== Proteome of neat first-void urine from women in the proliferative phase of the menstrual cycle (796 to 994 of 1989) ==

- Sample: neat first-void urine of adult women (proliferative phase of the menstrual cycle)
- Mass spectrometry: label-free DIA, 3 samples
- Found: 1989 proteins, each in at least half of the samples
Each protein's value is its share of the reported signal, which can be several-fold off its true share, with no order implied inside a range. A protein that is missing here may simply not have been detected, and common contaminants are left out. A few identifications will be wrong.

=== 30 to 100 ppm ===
gene	protein_id	protein
ACE	P12821	Angiotensin-converting enzyme
ACO1	P21399	Cytoplasmic aconitate hydratase
ADGRF5	Q8IZF2	Adhesion G protein-coupled receptor F5
ADH5	P11766	Alcohol dehydrogenase class-3
AKR1C3	P42330	Aldo-keto reductase family 1 member C3
ALDH7A1	P49419	Alpha-aminoadipic semialdehyde dehydrogenase
ALDH9A1	P49189	4-trimethylaminobutyraldehyde dehydrogenase
ANXA3	P12429	Annexin A3
APEH	P13798	Acylamino-acid-releasing enzyme
APLP2	Q06481	Amyloid beta precursor like protein 2
ARG1	P05089	Arginase-1
ARPC3	O15145	Actin-related protein 2/3 complex subunit 3
ARRDC1	Q8N5I2	Arrestin domain-containing protein 1
ATP5F1B	P06576	ATP synthase F(1) complex subunit beta, mitochondrial
ATP6V0A4	Q9HBG4	V-type proton ATPase 116 kDa subunit a 4
ATP6V1B1	P15313	V-type proton ATPase subunit B, kidney isoform
BLMH	Q13867	Bleomycin hydrolase
BMPR2	Q13873	Bone morphogenetic protein receptor type-2
BPIFB1	Q8TDL5	BPI fold-containing family B member 1
CACNA2D1	P54289	Voltage-dependent calcium channel subunit alpha-2/delta-1
CAMK2D	Q13557	Calcium/calmodulin-dependent protein kinase type II subunit delta
CANT1	Q8WVQ1	Soluble calcium-activated nucleotidase 1
CAPG	P40121	Macrophage-capping protein
CAPN2	P17655	Calpain-2 catalytic subunit
CAPN7	Q9Y6W3	Calpain-7
CAPZB	P47756	F-actin-capping protein subunit beta
CAST	P20810	Calpastatin
CAT	P04040	Catalase
CD160	O95971	CD160 antigen
CD209	Q9NNX6	CD209 antigen
CD300LF	Q8TDQ1	CMRF35-like molecule 1
CD33	P20138	Myeloid cell surface antigen CD33
CD47	Q08722	Leukocyte surface antigen CD47
CD63	P08962	CD63 antigen
CDH16	O75309	Cadherin-16
CETP	P11597	Cholesteryl ester transfer protein
CFH	P08603	Complement factor H
CHGA	P10645	Chromogranin-A
CHGB	P05060	Secretogranin-1
CHMP1A	Q9HD42	Charged multivesicular body protein 1a
CLIC1	O00299	Chloride intracellular channel protein 1
CMBL	Q96DG6	Carboxymethylenebutenolidase homolog
CPNE5	Q9HCH3	Copine-5
CRB2	Q5IJ48	Protein crumbs homolog 2
CRELD1	Q96HD1	Protein disulfide isomerase CRELD1
CRP	P02741	C-reactive protein
CSF1R	P07333	Macrophage colony-stimulating factor 1 receptor
CTSG	P08311	Cathepsin G
CYBRD1	Q53TN4	Plasma membrane ascorbate-dependent reductase CYBRD1
CYCS	P99999	Cytochrome c
DDAH1	O94760	N(G),N(G)-dimethylarginine dimethylaminohydrolase 1
DDT	P30046	D-dopachrome decarboxylase
DSG3	P32926	Desmoglein-3
EEF1B2	P24534	Elongation factor 1-beta
EEF2	P13639	Elongation factor 2
EFCAB14	O75071	EF-hand calcium-binding domain-containing protein 14
EIF4A1	P60842	Eukaryotic initiation factor 4A-I
EIF5A/EIF5A2	P63241	Eukaryotic translation initiation factor 5A-1
ENPP2	Q13822	Autotaxin
EPDR1	Q9UM22	Mammalian ependymin-related protein 1
EPS8L2	Q9H6S3	Epidermal growth factor receptor kinase substrate 8-like protein 2
F5	P12259	Coagulation factor V
FAH	P16930	Fumarylacetoacetase
FAT4	Q6V0I7	Protocadherin Fat 4
FGFR1	P11362	Fibroblast growth factor receptor 1
FGFR3	P22607	Fibroblast growth factor receptor 3
FMOD	Q06828	Fibromodulin
FSTL1	Q12841	Follistatin-related protein 1
FSTL3	O95633	Follistatin-related protein 3
FTCD	O95954	Formimidoyltransferase-cyclodeaminase
FUCA2	Q9BTY2	Plasma alpha-L-fucosidase
GALM	Q96C23	Galactose mutarotase
GANAB	Q14697	Neutral alpha-glucosidase AB
GBA1	P04062	Lysosomal acid glucosylceramidase
GDI2	P50395	Rab GDP dissociation inhibitor beta
GLO1	Q04760	Lactoylglutathione lyase
GLOD4	Q9HC38	Glyoxalase domain-containing protein 4
GLUL	P15104	Glutamine synthetase
GNAS	Q5JWF2	Guanine nucleotide-binding protein G(s) subunit alpha isoforms XLas
H1-4	P10412	Histone H1.4
HBD	P02042	Hemoglobin subunit delta
HEBP2	Q9Y5Z4	Heme-binding protein 2
ICAM1	P05362	Intercellular adhesion molecule 1
IGF2R	P11717	Cation-independent mannose-6-phosphate receptor
IGFALS	P35858	Insulin-like growth factor-binding protein complex acid labile subunit
IGFBP6	P24592	Insulin-like growth factor-binding protein 6
IGHV1-2	P23083	Immunoglobulin heavy variable 1-2
IGHV3-72	A0A0B4J1Y9	Immunoglobulin heavy variable 3-72
IGHV3-9	P01782	Immunoglobulin heavy variable 3-9
IGKV1-27	A0A075B6S5	Immunoglobulin kappa variable 1-27
IGLV4-69	A0A075B6H9	Immunoglobulin lambda variable 4-69
IL13RA1	P78552	Interleukin-13 receptor subunit alpha-1
IL18	Q14116	Interleukin-18
IL1R2	P27930	Interleukin-1 receptor type 2
IL1RAP	Q9NPH3	Interleukin-1 receptor accessory protein
IL2RB	P14784	Interleukin-2 receptor subunit beta
INAFM2	P0DMQ5	Putative transmembrane protein INAFM2
ITIH1	P19827	Inter-alpha-trypsin inhibitor heavy chain H1
KHK	P50053	Ketohexokinase
KRAS	P01116	GTPase KRas
L1CAM	P32004	Neural cell adhesion molecule L1
LAMB2	P55268	Laminin subunit beta-2
LAP3	P28838	Cytosol aminopeptidase
LAYN	Q6UX15	Layilin
LBP	P18428	Lipopolysaccharide-binding protein
LILRB1	Q8NHL6	Leukocyte immunoglobulin-like receptor subfamily B member 1
LIPA	P38571	Lysosomal acid lipase/cholesteryl ester hydrolase
LRRC15	Q8TF66	Leucine-rich repeat-containing protein 15
LRRC25	Q8N386	Leucine-rich repeat-containing protein 25
LSAMP	Q13449	Limbic system-associated membrane protein
MANBA	O00462	Beta-mannosidase
MGAT5	Q09328	Alpha-1,6-mannosylglycoprotein 6-beta-N-acetylglucosaminyltransferase A
MIA2	Q96PC5	Melanoma inhibitory activity protein 2
MIA3	Q5JRA6	Transport and Golgi organization protein 1 homolog
MMP9	P14780	Matrix metalloproteinase-9
MPO	P05164	Myeloperoxidase
MPST	P25325	3-mercaptopyruvate sulfurtransferase
MSLN	Q13421	Mesothelin
MT2A/MT1E/MT1G/…	P02795	Metallothionein-2
MTPN	P58546	Myotrophin
MUC20	Q8N307	Mucin-20
MVP	Q14764	Major vault protein
MYDGF	Q969H8	Myeloid-derived growth factor
MYH9	P35579	Myosin-9
NHERF1	O14745	Na(+)/H(+) exchange regulatory cofactor NHE-RF1
NOMO3/NOMO1/NOMO2	P69849	BOS complex subunit NOMO3
NOTCH3	Q9UM47	Neurogenic locus notch homolog protein 3
NPEPPS	P55786	Puromycin-sensitive aminopeptidase
NPR3	P17342	Atrial natriuretic peptide receptor 3
NUDT1	P36639	Oxidized purine nucleoside triphosphate hydrolase
PADI4	Q9UM07	Protein-arginine deiminase type-4
PCDHA3	Q9Y5H8	Protocadherin alpha-3
PDGFRA	P16234	Platelet-derived growth factor receptor alpha
PEF1	Q9UBV8	Peflin
PGD	P52209	6-phosphogluconate dehydrogenase, decarboxylating
PHGDH	O43175	D-3-phosphoglycerate dehydrogenase
PKP1	Q13835	Plakophilin-1
PLA2G15	Q8NCC3	Lysosomal phospholipase A and acyltransferase
PLS3	P13797	Plastin-3
PNP	P00491	Purine nucleoside phosphorylase
PPP2R1A	P30153	Serine/threonine-protein phosphatase 2A 65 kDa regulatory subunit A alpha isoform
PRDX5	P30044	Peroxiredoxin-5, mitochondrial
PROM2	Q8N271	Prominin-2
PRSS27	Q9BQR3	Serine protease 27
PSMB6	P28072	Proteasome subunit beta type-6
PSME1	Q06323	Proteasome activator complex subunit 1
PTER	Q96BW5	N-acetyltaurine hydrolase
PTGR1	Q14914	Prostaglandin reductase 1
PTK7	Q13308	Inactive tyrosine-protein kinase 7
PTPRF	P10586	Receptor-type tyrosine-protein phosphatase F
PTPRK	Q15262	Receptor-type tyrosine-protein phosphatase kappa
PTTG1IP	P53801	Pituitary tumor-transforming gene 1 protein-interacting protein
PVALB	P20472	Parvalbumin alpha
QPRT	Q15274	Nicotinate-nucleotide pyrophosphorylase [carboxylating]
RAB2A	P61019	Ras-related protein Rab-2A
RAB5C	P51148	Ras-related protein Rab-5C
RARRES2	Q99969	Retinoic acid receptor responder protein 2
RBP5	P82980	Retinol-binding protein 5
RIDA	P52758	2-iminobutanoate/2-iminopropanoate deaminase
RPL12	P30050	Large ribosomal subunit protein uL11
RPL14	P50914	Large ribosomal subunit protein eL14
RPL27A	P46776	Large ribosomal subunit protein uL15
S100A10	P60903	Protein S100-A10
S100A14	Q9HCY8	Protein S100-A14
SAMM50	Q9Y512	Sorting and assembly machinery component 50 homolog
SCN3B	Q9NY72	Sodium channel regulatory subunit beta-3
SCNN1G	P51170	Epithelial sodium channel subunit gamma
SDF4	Q9BRK5	45 kDa calcium-binding protein
SEMA5A	Q13591	Semaphorin-5A
SEMA7A	O75326	Semaphorin-7A
SERPINB5	P36952	Serpin B5
SMPDL3B	Q92485	Acid sphingomyelinase-like phosphodiesterase 3b
SNAP23	O00161	Synaptosomal-associated protein 23
SORT1	Q99523	Sortilin
SPOCK1	Q08629	Testican-1
ST13	P50502	Hsc70-interacting protein
STK24	Q9Y6E0	Serine/threonine-protein kinase 24
SYPL1	Q16563	Synaptophysin-like protein 1
TARDBP	Q13148	TAR DNA-binding protein 43
TCN2	P20062	Transcobalamin-2
THBS4	P35443	Thrombospondin-4
TINAGL1	Q9GZM7	Tubulointerstitial nephritis antigen-like
TM7SF3	Q9NS93	Transmembrane 7 superfamily member 3
TMED9	Q9BVK6	Transmembrane emp24 domain-containing protein 9
TMEM256	Q8N2U0	Transmembrane protein 256
TUBB	P07437	Tubulin beta chain
TYRO3	Q06418	Tyrosine-protein kinase receptor TYRO3
UBA1	P22314	Ubiquitin-like modifier-activating enzyme 1
UCHL1	P09936	Ubiquitin carboxyl-terminal hydrolase isozyme L1
VCL	P18206	Vinculin
VCP	P55072	Transitional endoplasmic reticulum ATPase
VDAC1	P21796	Non-selective voltage-gated ion channel VDAC1
VIL1	P09327	Villin-1
VNN1	O95497	Pantetheinase
VPS37D	Q86XT2	Vacuolar protein sorting-associated protein 37D
VWF	P04275	von Willebrand factor
WDR1	O75083	WD repeat-containing protein 1
YWHAQ	P27348	14-3-3 protein theta
ZNF185	O15231	Zinc finger protein 185